**Pseudomonas aeruginosa PA1753 – UspA domain-containing protein**

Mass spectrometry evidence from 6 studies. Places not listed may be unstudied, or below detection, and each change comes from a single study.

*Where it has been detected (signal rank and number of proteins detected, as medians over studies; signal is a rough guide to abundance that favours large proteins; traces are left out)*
cultured cells: #1900 of 3400 (5 studies, 980 to 2500)

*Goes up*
Pseudomonas aeruginosa clinical isolate LESB58 grown in cation-adjusted Mueller-Hinton broth | hydrogen peroxide (2 h) vs untreated 2 h control | 1.7× (n=4)

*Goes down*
Pseudomonas aeruginosa clinical isolate LESB58 grown in cation-adjusted Mueller-Hinton broth | piperacillin (4 h) vs untreated 4 h control | 1.6× (n=4)